## Drosophila melanogaster Gld Glucose dehydrogenase [FAD, quinone]

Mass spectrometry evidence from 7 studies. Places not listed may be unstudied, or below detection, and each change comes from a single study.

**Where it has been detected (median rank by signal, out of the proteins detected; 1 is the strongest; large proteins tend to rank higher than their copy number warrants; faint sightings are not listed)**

• male accessory gland	#230 of 1600 (1 study)
• female reproductive tract	#650 of 1700 (1 study)
• prepupa	#1600 of 6900 (1 study)
• head	#1500 of 5300 (3 studies, 1100 to 3600)
• larva	#2200 of 5100 (2 studies, 2100 to 2200)

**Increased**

• POLγ exonuclease-deficient mtDNA mutator vs tamas wild-type control — whole third instar Drosophila melanogaster larvae — 1.6× (n=4)

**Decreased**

• P. entomophila infection (6 h) vs uninfected — dissected guts of adult male Drosophila melanogaster — 2.3× (n=5)
• heterozygous atg2 mutation vs mtDNA mutator alone — whole third instar Drosophila melanogaster larvae — 2.1× (n=4)
• heterozygous dilp1 mutation vs mtDNA mutator alone — whole third instar Drosophila melanogaster larvae — 1.8× (n=4)